## ARO9 (Aromatic-amino-acid:2-oxoglutarate transaminase) in Candida albicans [A0A1D8PMC5]

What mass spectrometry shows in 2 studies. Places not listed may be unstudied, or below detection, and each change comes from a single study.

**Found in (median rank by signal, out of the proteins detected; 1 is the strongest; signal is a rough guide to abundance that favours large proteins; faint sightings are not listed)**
• cultured cells: rank 1700 of 3300 (1 study)
• bone marrow-derived macrophages (Mus musculus with Candida albicans): rank 5400 of 9300 (1 study)

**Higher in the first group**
• Lee medium vs YNB minimal medium — Candida albicans SC5314 cells — 6.6× (n=4)